Title: Proteins co-purifying with the non-cleavable G73,74A FUBI-eS30 mutant versus a GFP control in human HEK293 cells

Human eS30 is made as a fusion with the ubiquitin-like protein FUBI, which is normally cleaved off after its C-terminal glycine pair. Replacing glycines 73 and 74 with alanines blocks this cleavage, so FUBI stays attached to eS30. The C-terminally Strep II-HA-tagged mutant was expressed from a tetracycline-inducible locus in HEK293 Flp-In T-REx cells and purified on StrepTactin beads, with a Strep-HA-tagged GFP line as the background control.

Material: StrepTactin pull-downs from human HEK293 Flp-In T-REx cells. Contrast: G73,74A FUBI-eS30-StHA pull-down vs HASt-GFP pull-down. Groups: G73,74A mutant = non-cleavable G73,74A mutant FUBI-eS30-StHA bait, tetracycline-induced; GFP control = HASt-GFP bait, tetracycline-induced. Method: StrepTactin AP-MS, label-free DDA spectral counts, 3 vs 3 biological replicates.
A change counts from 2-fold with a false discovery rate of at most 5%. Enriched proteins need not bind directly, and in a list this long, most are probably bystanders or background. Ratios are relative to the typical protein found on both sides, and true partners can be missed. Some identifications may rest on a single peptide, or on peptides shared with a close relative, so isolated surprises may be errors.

Of 2021 proteins compared, 296 were enriched.

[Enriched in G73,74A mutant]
SND1 (Staphylococcal nuclease domain-containing protein 1): 56-fold, 3/3 agree; MYBBP1A (Myb-binding protein 1A): 25-fold, 3/3 agree; RPS13 (Small ribosomal subunit protein uS15): 23-fold, 3/3 agree; EIF3A (Eukaryotic translation initiation factor 3 subunit A): 22-fold, 3/3 agree; FARSB (Phenylalanine--tRNA ligase beta subunit): 20-fold, 3/3 agree; FUBIeS30 (40S ribosomal protein S30): 20-fold, 3/3 agree; EBNA1BP2 (Probable rRNA-processing protein EBP2): 18-fold, 3/3 agree; LRRC59 (Leucine-rich repeat-containing protein 59): 17-fold, 3/3 agree; RPL32 (Large ribosomal subunit protein eL32): 17-fold, 3/3 agree; CCDC124 (Coiled-coil domain-containing protein 124): 16-fold, 3/3 agree; DDX5 (Probable ATP-dependent RNA helicase DDX5): 15-fold, 3/3 agree; STAU1 (Double-stranded RNA-binding protein Staufen homolog 1): 14-fold, 3/3 agree.
DDX50 (ATP-dependent RNA helicase DDX50): 13-fold, 3/3 agree; RPS9 (Small ribosomal subunit protein uS4): 11-fold, 3/3 agree; RPS27A (Ubiquitin-ribosomal protein eS31 fusion protein): 11-fold, 3/3 agree; XRCC6 (X-ray repair cross-complementing protein 6): 10-fold, 3/3 agree; RPL3 (Large ribosomal subunit protein uL3): 9.7-fold, 3/3 agree; RBM4 (RNA-binding protein 4): 9.5-fold, 3/3 agree; RPL35 (Large ribosomal subunit protein uL29): 9.5-fold, 3/3 agree; HNRNPR (Heterogeneous nuclear ribonucleoprotein R): 9.3-fold, 3/3 agree; H1-10 (Histone H1.10): 9.1-fold, 3/3 agree; DDX24 (ATP-dependent RNA helicase DDX24): 8.7-fold, 3/3 agree; NPM1 (Nucleophosmin): 7-fold, 3/3 agree; RACK1 (Small ribosomal subunit protein RACK1): 6.8-fold, 3/3 agree.
RPS3 (Small ribosomal subunit protein uS3): 6.3-fold, 3/3 agree; RPS11 (Small ribosomal subunit protein uS17): 6-fold, 3/3 agree; RPS23 (Small ribosomal subunit protein uS12): 5.6-fold, 3/3 agree; RPS16 (Small ribosomal subunit protein uS9): 5.5-fold, 3/3 agree; DHX9 (ATP-dependent RNA helicase A): 5.4-fold, 3/3 agree; RPS10 (Small ribosomal subunit protein eS10): 5.4-fold, 3/3 agree; RPS4X (Small ribosomal subunit protein eS4, X isoform): 5.3-fold, 3/3 agree; RPL18A (Large ribosomal subunit protein eL20): 5.1-fold, 3/3 agree; RPS6 (Small ribosomal subunit protein eS6): 5.1-fold, 3/3 agree; RPL29 (Large ribosomal subunit protein eL29): 4.8-fold, 3/3 agree; RPS24 (Small ribosomal subunit protein eS24): 4.7-fold, 3/3 agree; SERBP1 (SERPINE1 mRNA-binding protein 1): 4.7-fold, 3/3 agree.
EPRS1 (Bifunctional glutamate/proline--tRNA ligase): 4.6-fold, 3/3 agree; RPL14 (Large ribosomal subunit protein eL14): 4.3-fold, 3/3 agree; RPL9 (Large ribosomal subunit protein uL6): 3.7-fold, 3/3 agree; RPL27 (Large ribosomal subunit protein eL27): 3.5-fold, 3/3 agree; RPL5 (Large ribosomal subunit protein uL18): 3.4-fold, 3/3 agree; RPS19 (Small ribosomal subunit protein eS19): 3.4-fold, 3/3 agree; RPS21 (Small ribosomal subunit protein eS21): 3.3-fold, 3/3 agree; RPS5 (Small ribosomal subunit protein uS7): 3.3-fold, 3/3 agree; NCL (Nucleolin): 2.8-fold, 3/3 agree; RPS3A (Small ribosomal subunit protein eS1): 2.8-fold, 3/3 agree; RPS2 (Small ribosomal subunit protein uS5): 2.8-fold, 3/3 agree; RPL19 (Large ribosomal subunit protein eL19): 2.7-fold, 3/3 agree.
EEF2 (Elongation factor 2): 2.1-fold, 3/3 agree.

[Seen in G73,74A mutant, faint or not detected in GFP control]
LRRC47 (Leucine-rich repeat-containing protein 47): 3/3 replicates; TSR1 (Pre-rRNA-processing protein TSR1 homolog): 3/3 replicates; DDX21 (Nucleolar RNA helicase 2): 3/3 replicates; RRP12 (RRP12-like protein): 3/3 replicates; IPO5 (Importin-5): 3/3 replicates; HDLBP (Vigilin): 3/3 replicates; NOB1 (RNA-binding protein NOB1): 3/3 replicates; LTV1 (Protein LTV1 homolog): 3/3 replicates; BYSL (Bystin): 3/3 replicates; RIOK1 (Serine/threonine-protein kinase RIO1): 3/3 replicates; USP16 (Ubiquitin carboxyl-terminal hydrolase 16): 3/3 replicates; PARP1 (Poly [ADP-ribose] polymerase 1): 3/3 replicates; PNO1 (RNA-binding protein PNO1): 3/3 replicates; PA2G4 (Proliferation-associated protein 2G4): 3/3 replicates; LYAR (Cell growth-regulating nucleolar protein): 3/3 replicates; RIOK2 (Serine/threonine-protein kinase RIO2): 3/3 replicates.
GNL3 (Guanine nucleotide-binding protein-like 3): 3/3 replicates; PARN (Poly(A)-specific ribonuclease PARN): 3/3 replicates; NSUN2 (RNA cytosine C(5)-methyltransferase NSUN2): 3/3 replicates; RPS18 (Small ribosomal subunit protein uS13): 3/3 replicates; RPL28 (Large ribosomal subunit protein eL28): 3/3 replicates; DDX1 (ATP-dependent RNA helicase DDX1): 3/3 replicates; IFRD1 (Interferon-related developmental regulator 1): 3/3 replicates; GTPBP4 (GTP-binding protein 4): 3/3 replicates; DHX30 (ATP-dependent RNA helicase DHX30): 3/3 replicates; PRMT5 (Protein arginine N-methyltransferase 5): 3/3 replicates; UTP14A (U3 small nucleolar RNA-associated protein 14 homolog A): 3/3 replicates; RPS15A (Small ribosomal subunit protein uS8): 3/3 replicates; MTDH (Protein LYRIC): 3/3 replicates; MKI67 (Proliferation marker protein Ki-67): 3/3 replicates; RPL13A (Large ribosomal subunit protein uL13): 3/3 replicates; NOP2 (28S rRNA (cytosine(4447)-C(5))-methyltransferase): 3/3 replicates.
RRP1B (Ribosomal RNA processing protein 1 homolog B): 3/3 replicates; CDC5L (Cell division cycle 5-like protein): 3/3 replicates; PRPF19 (Pre-mRNA-processing factor 19): 3/3 replicates; RSL1D1 (Ribosomal L1 domain-containing protein 1): 3/3 replicates; SLX9 (Ribosome biogenesis protein SLX9 homolog): 3/3 replicates; LARP1 (La-related protein 1): 3/3 replicates; NOP14 (Nucleolar protein 14): 3/3 replicates; KRR1 (KRR1 small subunit processome component homolog): 3/3 replicates; NAT10 (RNA cytidine acetyltransferase): 3/3 replicates; RBM28 (RNA-binding protein 28): 3/3 replicates; ABCF1 (ATP-binding cassette sub-family F member 1): 3/3 replicates; DHX37 (Probable ATP-dependent RNA helicase DHX37): 3/3 replicates; FTSJ3 (pre-rRNA 2'-O-ribose RNA methyltransferase FTSJ3): 3/3 replicates; ZC3HAV1 (Zinc finger CCCH-type antiviral protein 1): 3/3 replicates; PRRC2C (Protein PRRC2C): 3/3 replicates; SKIC3 (Superkiller complex protein 3): 3/3 replicates.
CKAP5 (Cytoskeleton-associated protein 5): 3/3 replicates; FARSA (Phenylalanine--tRNA ligase alpha subunit): 3/3 replicates; RPS15 (Small ribosomal subunit protein uS19): 3/3 replicates; MTREX (Exosome RNA helicase MTR4): 3/3 replicates; GNL2 (Nucleolar GTP-binding protein 2): 3/3 replicates; NKRF (NF-kappa-B-repressing factor): 3/3 replicates; TRMT2A (tRNA (uracil-5-)-methyltransferase homolog A): 3/3 replicates; RTCB (RNA-splicing ligase RtcB homolog): 3/3 replicates; CAPRIN1 (Caprin-1): 3/3 replicates; SUPV3L1 (ATP-dependent RNA helicase SUPV3L1, mitochondrial): 3/3 replicates; EDF1 (Endothelial differentiation-related factor 1): 3/3 replicates; PHF6 (PHD finger protein 6): 3/3 replicates; PYM1 (Partner of Y14 and mago): 3/3 replicates; ZNF622 (Cytoplasmic 60S subunit biogenesis factor ZNF622): 3/3 replicates; LARP4B (La-related protein 4B): 3/3 replicates; DIMT1 (Dimethyladenosine transferase): 3/3 replicates.
ABCF2 (ATP-binding cassette sub-family F member 2): 3/3 replicates; EXOSC10 (Exosome complex component 10): 3/3 replicates; SKIC2 (Superkiller complex protein 2): 3/3 replicates; YTHDC2 (3'-5' RNA helicase YTHDC2): 3/3 replicates; DHX57 (Putative ATP-dependent RNA helicase DHX57): 3/3 replicates; RFC1 (Replication factor C subunit 1): 3/3 replicates; NAP1L1 (Nucleosome assembly protein 1-like 1): 3/3 replicates; GNL3L (Guanine nucleotide-binding protein-like 3-like protein): 3/3 replicates; RRBP1 (Ribosome-binding protein 1): 3/3 replicates; TRMT1L (tRNA (guanine(27)-N(2))-dimethyltransferase): 3/3 replicates; USP10 (Ubiquitin carboxyl-terminal hydrolase 10): 3/3 replicates; SRPK1 (SRSF protein kinase 1): 3/3 replicates; RTRAF (RNA transcription, translation and transport factor protein): 3/3 replicates; IGF2BP3 (Insulin-like growth factor 2 mRNA-binding protein 3): 3/3 replicates; XRN2 (5'-3' exoribonuclease 2): 3/3 replicates; MRTO4 (mRNA turnover protein 4 homolog): 3/3 replicates.
RBM34 (RNA-binding protein 34): 3/3 replicates; BRIX1 (Ribosome biogenesis protein BRX1 homolog): 3/3 replicates; PTBP1 (Polypyrimidine tract-binding protein 1): 3/3 replicates; KRI1 (Protein KRI1 homolog): 3/3 replicates; DDX18 (ATP-dependent RNA helicase DDX18): 3/3 replicates; RIOK3 (Serine/threonine-protein kinase RIO3): 3/3 replicates; SBDS (Ribosome maturation protein SBDS): 3/3 replicates; PDCD11 (Protein RRP5 homolog): 3/3 replicates; SSB (Lupus La protein): 3/3 replicates; DDX54 (ATP-dependent RNA helicase DDX54): 3/3 replicates; NOC4L (Nucleolar complex protein 4 homolog): 3/3 replicates; BMS1 (Ribosome biogenesis protein BMS1 homolog): 3/3 replicates; MAP4 (Microtubule-associated protein 4): 3/3 replicates; DDX17 (Probable ATP-dependent RNA helicase DDX17): 3/3 replicates; NOP16 (Nucleolar protein 16): 3/3 replicates; FBL (rRNA 2'-O-methyltransferase fibrillarin): 3/3 replicates.
UTP18 (U3 small nucleolar RNA-associated protein 18 homolog): 3/3 replicates; CSNK1E (Casein kinase I isoform epsilon): 3/3 replicates; RRS1 (Ribosome biogenesis regulatory protein homolog): 3/3 replicates; TMA16 (Translation machinery-associated protein 16): 3/3 replicates; ZFR (Zinc finger RNA-binding protein): 3/3 replicates; NAP1L4 (Nucleosome assembly protein 1-like 4): 3/3 replicates; SYNCRIP (Heterogeneous nuclear ribonucleoprotein Q): 3/3 replicates; MARS1 (Methionine--tRNA ligase, cytoplasmic): 3/3 replicates; DDX10 (Probable ATP-dependent RNA helicase DDX10): 3/3 replicates; UPF1 (Regulator of nonsense transcripts 1): 3/3 replicates; PWP1 (Periodic tryptophan protein 1 homolog): 3/3 replicates; ARHGEF2 (Rho guanine nucleotide exchange factor 2): 3/3 replicates; DRG1 (Developmentally-regulated GTP-binding protein 1): 3/3 replicates; NPM3 (Nucleoplasmin-3): 3/3 replicates; PRKRA (Interferon-inducible double-stranded RNA-dependent protein kinase activator A): 3/3 replicates; RFC4 (Replication factor C subunit 4): 3/3 replicates.
RRP15 (RRP15-like protein): 3/3 replicates; IFRD2 (Interferon-related developmental regulator 2): 3/3 replicates; WDR36 (WD repeat-containing protein 36): 3/3 replicates; SRP72 (Signal recognition particle subunit SRP72): 3/3 replicates; RBM42 (RNA-binding protein 42): 3/3 replicates; XRCC5 (X-ray repair cross-complementing protein 5): 3/3 replicates; KNOP1 (Lysine-rich nucleolar protein 1): 3/3 replicates; ADAR (Double-stranded RNA-specific adenosine deaminase): 3/3 replicates; ERI1 (3'-5' exoribonuclease 1): 3/3 replicates; EIF2S1 (Eukaryotic translation initiation factor 2 subunit 1): 3/3 replicates; YBX3 (Y-box-binding protein 3): 3/3 replicates; SNRPA1 (U2 small nuclear ribonucleoprotein A'): 3/3 replicates; PPAN (Suppressor of SWI4 1 homolog): 3/3 replicates; NEMF (Ribosome quality control complex subunit NEMF): 3/3 replicates; NMD3 (60S ribosomal export protein NMD3): 3/3 replicates; ZC3H15 (Zinc finger CCCH domain-containing protein 15): 3/3 replicates.
MAP7D1 (MAP7 domain-containing protein 1): 3/3 replicates; SRPK2 (SRSF protein kinase 2): 3/3 replicates; LARP4 (La-related protein 4): 3/3 replicates; MOV10 (Helicase MOV-10): 3/3 replicates; MTHFD1 (C-1-tetrahydrofolate synthase, cytoplasmic): 3/3 replicates; ACOT9 (Acyl-coenzyme A thioesterase 9, mitochondrial): 3/3 replicates; DDX52 (Probable ATP-dependent RNA helicase DDX52): 3/3 replicates; EIF5B (Eukaryotic translation initiation factor 5B): 3/3 replicates; POP1 (Ribonucleases P/MRP protein subunit POP1): 3/3 replicates; NOL6 (Nucleolar protein 6): 3/3 replicates; DHX29 (ATP-dependent RNA helicase DHX29): 3/3 replicates; QARS1 (Glutamine--tRNA ligase): 3/3 replicates; DDX56 (Probable ATP-dependent RNA helicase DDX56): 3/3 replicates; MMTAG2 (Multiple myeloma tumor-associated protein 2): 3/3 replicates; PDCD4 (Programmed cell death protein 4): 3/3 replicates; TRMT6 (tRNA (adenine(58)-N(1))-methyltransferase non-catalytic subunit TRM6): 3/3 replicates.
SDAD1 (Protein SDA1 homolog): 3/3 replicates; TBL2 (Transducin beta-like protein 2): 3/3 replicates; LARS1 (Leucine--tRNA ligase, cytoplasmic): 3/3 replicates; EIF3F (Eukaryotic translation initiation factor 3 subunit F): 3/3 replicates; AATF (Protein AATF): 3/3 replicates; POLR1A (DNA-directed RNA polymerase I subunit RPA1): 3/3 replicates; SRSF5 (Serine/arginine-rich splicing factor 5): 3/3 replicates; PDCD2L (Programmed cell death protein 2-like): 3/3 replicates; ASPH (Aspartyl/asparaginyl beta-hydroxylase): 3/3 replicates; EIF2D (Eukaryotic translation initiation factor 2D): 3/3 replicates; HP1BP3 (Heterochromatin protein 1-binding protein 3): 3/3 replicates; RPS27 (Small ribosomal subunit protein eS27): 3/3 replicates; EIF3L (Eukaryotic translation initiation factor 3 subunit L): 3/3 replicates; NUSAP1 (Nucleolar and spindle-associated protein 1): 3/3 replicates; SRPRB (Signal recognition particle receptor subunit beta): 3/3 replicates; MOGS (Mannosyl-oligosaccharide glucosidase): 3/3 replicates.
DARS1 (Aspartate--tRNA ligase, cytoplasmic): 3/3 replicates; NVL (Nuclear valosin-containing protein-like): 3/3 replicates; H4C1 (Histone H4): 3/3 replicates; EIF2S3 (Eukaryotic translation initiation factor 2 subunit 3): 3/3 replicates; TUT7 (Terminal uridylyltransferase 7): 3/3 replicates; EMG1 (Ribosomal RNA small subunit methyltransferase NEP1): 3/3 replicates; RARS1 (Arginine--tRNA ligase, cytoplasmic): 3/3 replicates; EIF2S2 (Eukaryotic translation initiation factor 2 subunit 2): 3/3 replicates; NOP56 (Nucleolar protein 56): 3/3 replicates; EXOSC6 (Exosome complex component MTR3): 3/3 replicates; MRM3 (rRNA methyltransferase 3, mitochondrial): 3/3 replicates; POLR1G (DNA-directed RNA polymerase I subunit RPA34): 3/3 replicates; TRMT61A (tRNA (adenine(58)-N(1))-methyltransferase catalytic subunit TRMT61A): 3/3 replicates; CHLSN (Protein cholesin): 3/3 replicates; PURA (Transcriptional activator protein Pur-alpha): 3/3 replicates; PTRH2 (Peptidyl-tRNA hydrolase 2, mitochondrial): 3/3 replicates.
EXOSC5 (Exosome complex component RRP46): 3/3 replicates; DKC1 (H/ACA ribonucleoprotein complex subunit DKC1): 3/3 replicates; NOC3L (Nucleolar complex protein 3 homolog): 3/3 replicates; SFPQ (Splicing factor, proline- and glutamine-rich): 3/3 replicates; GPATCH4 (G patch domain-containing protein 4): 3/3 replicates; SRP68 (Signal recognition particle subunit SRP68): 3/3 replicates; MRPL11 (Large ribosomal subunit protein uL11m): 3/3 replicates; TBL3 (Transducin beta-like protein 3): 3/3 replicates; MAP7 (Ensconsin): 3/3 replicates; SBF1 (Myotubularin-related protein 5): 3/3 replicates; WDR3 (WD repeat-containing protein 3): 3/3 replicates; ELAVL1 (ELAV-like protein 1): 3/3 replicates; DNAJC21 (DnaJ homolog subfamily C member 21): 3/3 replicates; DDX55 (ATP-dependent RNA helicase DDX55): 3/3 replicates; TFB1M (Dimethyladenosine transferase 1, mitochondrial): 3/3 replicates; ATXN2 (Ataxin-2): 3/3 replicates.
BLM (RecQ-like DNA helicase BLM): 3/3 replicates; NOL10 (Nucleolar protein 10): 3/3 replicates; RRP1 (Ribosomal RNA processing protein 1 homolog A): 3/3 replicates; CDC42BPA (Serine/threonine-protein kinase MRCK alpha): 3/3 replicates; EIF3G (Eukaryotic translation initiation factor 3 subunit G): 3/3 replicates; EXOSC1 (Exosome complex component CSL4): 3/3 replicates; DDX27 (Probable ATP-dependent RNA helicase DDX27): 3/3 replicates; DUSP12 (Dual specificity protein phosphatase 12): 3/3 replicates; DDX47 (Probable ATP-dependent RNA helicase DDX47): 3/3 replicates; C11orf98 (Uncharacterized protein C11orf98): 3/3 replicates; BOP1 (Ribosome biogenesis protein BOP1): 3/3 replicates; SURF6 (Surfeit locus protein 6): 3/3 replicates; SRPRA (Signal recognition particle receptor subunit alpha): 3/3 replicates; SART1 (U4/U6.U5 tri-snRNP-associated protein 1): 3/3 replicates; RIOX1 (Ribosomal oxygenase 1): 3/3 replicates; RPF2 (Ribosome production factor 2 homolog): 3/3 replicates.
UBA52 (Ubiquitin-ribosomal protein eL40 fusion protein): 3/3 replicates; MRPS9 (Small ribosomal subunit protein uS9m): 3/3 replicates; RPN2 (Dolichyl-diphosphooligosaccharide--protein glycosyltransferase subunit 2): 3/3 replicates; GTF3C1 (General transcription factor 3C polypeptide 1): 3/3 replicates; NIFK (MKI67 FHA domain-interacting nucleolar phosphoprotein): 3/3 replicates; KIF2A (Kinesin-like protein KIF2A): 3/3 replicates; SPATS2 (Spermatogenesis-associated serine-rich protein 2): 3/3 replicates; DDX31 (ATP-dependent DNA helicase DDX31): 3/3 replicates; SRP19 (Signal recognition particle 19 kDa protein): 3/3 replicates; LBR (Delta(14)-sterol reductase LBR): 3/3 replicates; RPL36A (Large ribosomal subunit protein eL42): 3/3 replicates; PRRC2A (Protein PRRC2A): 3/3 replicates; DDRGK1 (DDRGK domain-containing protein 1): 3/3 replicates; SKIC8 (Superkiller complex protein 8): 3/3 replicates; PLRG1 (Pleiotropic regulator 1): 3/3 replicates; DHX15 (ATP-dependent RNA helicase DHX15): 3/3 replicates.
PRPF8 (Pre-mRNA-processing-splicing factor 8): 3/3 replicates; TOP1 (DNA topoisomerase 1): 3/3 replicates; RBM19 (Probable RNA-binding protein 19): 3/3 replicates; ZNF787 (Zinc finger protein 787): 3/3 replicates; FAM120A (Constitutive coactivator of PPAR-gamma-like protein 1): 3/3 replicates; PELP1 (Proline-, glutamic acid- and leucine-rich protein 1): 3/3 replicates; STAU2 (Double-stranded RNA-binding protein Staufen homolog 2): 3/3 replicates; UFL1 (E3 UFM1-protein ligase 1): 3/3 replicates; EXOSC3 (Exosome complex component RRP40): 3/3 replicates; LSG1 (Large subunit GTPase 1 homolog): 3/3 replicates; CMAS (N-acylneuraminate cytidylyltransferase): 3/3 replicates; LSM14B (Protein LSM14 homolog B): 3/3 replicates; SPATS2L (SPATS2-like protein): 3/3 replicates; EXOSC4 (Exosome complex component RRP41): 3/3 replicates; DHX36 (ATP-dependent DNA/RNA helicase DHX36): 3/3 replicates; ASCC2 (Activating signal cointegrator 1 complex subunit 2): 3/3 replicates.
NOP53 (Ribosome biogenesis protein NOP53): 3/3 replicates; ZNF593 (Zinc finger protein 593): 3/3 replicates; SNRNP200 (U5 small nuclear ribonucleoprotein 200 kDa helicase): 3/3 replicates; NOL12 (Nucleolar protein 12): 3/3 replicates; TBC1D10B (TBC1 domain family member 10B): 3/3 replicates; ZNF48 (Zinc finger protein 48): 3/3 replicates; USP36 (Ubiquitin carboxyl-terminal hydrolase 36): 3/3 replicates.

Ribosomal proteins, nucleolar factors such as MYBBP1A, EBNA1BP2 and NPM1, and RNA helicases are enriched with the mutant bait. Pre-40S factors TSR1, LTV1, BYSL, NOB1, PNO1 and RIOK1 were detected only with the bait. The deubiquitinases USP16 and USP10 were also detected only with the bait.